Rattus norvegicus Scyl2 (SCY1-like protein 2) [D4A1Y0]

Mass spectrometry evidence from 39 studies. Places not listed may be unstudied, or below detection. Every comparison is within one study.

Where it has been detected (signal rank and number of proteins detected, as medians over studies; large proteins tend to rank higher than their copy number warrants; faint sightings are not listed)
* spermatocytes | #870 of 4300 (1 study)
* spermatids | #950 of 4200 (1 study)
* Sertoli cells | #1100 of 4400 (1 study)
* INS-1E cells | #1700 of 10000 (1 study)
* prostate | #1300 of 3900 (1 study)
* neurointermediate lobe of pituitary | #2100 of 7400 (2 studies, 2100 to 2200)
* medial amygdala | #1800 of 4500 (1 study)
* RCS cells | #1600 of 3400 (1 study)
* cultured neuronal cells | #2200 of 6300 (1 study)
* left atrium | #2200 of 5600 (1 study)
* cardiomyocytes | #2200 of 5500 (1 study)
* right atrium | #2400 of 5700 (1 study)
* cortical neurons | #1900 of 3300 (2 studies, 1300 to 2500)
* left ventricle | #2500 of 5400 (1 study)
* primitive heart tube | #2900 of 7100 (1 study)
* hippocampus | #2500 of 5200 (6 studies, 2100 to 3300)
* medial prefrontal cortex | #2400 of 4500 (1 study)
* kidney | #3000 of 7300 (3 studies, 780 to 3300)
* heart primordium | #3000 of 7200 (1 study)
* frontal cortex | #3000 of 6700 (1 study)
* right ventricle | #2700 of 5300 (1 study)
* kidney tubules | #3000 of 5900 (1 study)
* submandibular gland | #2700 of 4700 (1 study)
* testis | #3000 of 5600 (1 study)
* nucleus accumbens | #3100 of 5900 (2 studies, 1900 to 4400)
* heart | #2900 of 4600 (3 studies, 2800 to 3200)
* PC12 cells | #2700 of 3900 (1 study)
* INS-1 cells | #3100 of 5000 (1 study)
* spinal cord | #3600 of 6700 (2 studies, 3100 to 4000)
* cerebellum molecular layer | #3400 of 5100 (1 study)
* glomerulus | #3800 of 6200 (1 study)
* NR8383 cells | #3900 of 6000 (1 study)

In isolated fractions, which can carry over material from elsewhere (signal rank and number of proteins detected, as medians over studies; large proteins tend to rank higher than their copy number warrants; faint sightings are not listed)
* brain, synaptic vesicles | #590 of 3200 (1 study)
* INS-1E cells, nucleus | #1700 of 9300 (1 study)
* INS-1E cells, cytoplasm | #1600 of 6800 (1 study)
* INS-1E cells, membranes | #2100 of 9300 (1 study)
* L6 myoblasts, membranes | #1800 of 6200 (1 study)

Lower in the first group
* membrane-enriched fraction of rat L6 myoblast cell line differentiated into myotubes | 3 days of differentiation vs undifferentiated myoblasts | 1.4x (n=3)

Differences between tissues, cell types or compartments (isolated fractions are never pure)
* Rattus norvegicus brain | synaptic vesicle fraction vs synaptosome fraction | 2.6x higher (n=3)
* Rattus norvegicus INS-1E cells | membrane fraction vs total lysate | 1.6x lower (n=3)

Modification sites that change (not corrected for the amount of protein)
* S622 phosphorylation (D4A1Y0): differentiated rat L6 myotubes | thapsigargin vs untreated | 2.6x higher (n=4)